**nadA (Quinolinate synthase (EC 2.5.1.72)) in Bacteroides thetaiotaomicron**

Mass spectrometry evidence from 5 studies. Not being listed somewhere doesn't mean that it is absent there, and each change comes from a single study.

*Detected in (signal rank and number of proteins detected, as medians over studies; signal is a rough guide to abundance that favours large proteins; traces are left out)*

• cultured cells  no. 550 of 1900 (4 studies, 500 to 900)
• cultured cells (Bacteroides thetaiotaomicron with Agathobacter rectalis)  no. 600 of 2000 (1 study)

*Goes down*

• egg-white protein vs glucose as sole carbon source — Bacteroides thetaiotaomicron VPI-5482 cultures in minimal medium — 1.6× (n=3)
• bamH deletion vs wild type — total membrane fraction of Bacteroides thetaiotaomicron VPI-5482 cultured anaerobically in rich medium — 1.5× (n=3)